**Gemcitabine-resistant versus parental human RT112 bladder cancer cells: proteome changes**

RT112 is a human urothelial carcinoma cell line. A derivative selected for resistance to gemcitabine, a nucleoside analogue that inhibits ribonucleotide reductase and stalls DNA synthesis, was compared with the drug-sensitive parental line after both had been grown without drug.

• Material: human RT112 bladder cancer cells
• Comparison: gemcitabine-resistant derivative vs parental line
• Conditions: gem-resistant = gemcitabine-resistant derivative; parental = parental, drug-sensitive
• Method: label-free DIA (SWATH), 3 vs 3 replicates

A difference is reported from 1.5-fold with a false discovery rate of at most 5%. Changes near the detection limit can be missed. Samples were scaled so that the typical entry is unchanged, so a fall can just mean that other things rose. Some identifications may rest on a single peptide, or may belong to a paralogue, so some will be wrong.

Of 2181 proteins compared, 1 was higher and 1 lower in “gem-resistant” than in “parental”.

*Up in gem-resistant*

| symbol | name | factor | consistent replicates |
| --- | --- | --- | --- |
| RRM1 | Ribonucleoside-diphosphate reductase large subunit | 16-fold | 3/3 |

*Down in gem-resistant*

| gene | name | factor | consistent replicates |
| --- | --- | --- | --- |
| IVL | Involucrin | 6.3-fold | 3/3 |

RRM1, the large subunit of ribonucleotide reductase, rises about 16-fold, a common way cells escape gemcitabine. Involucrin, a marker of squamous differentiation, is lower in the resistant cells.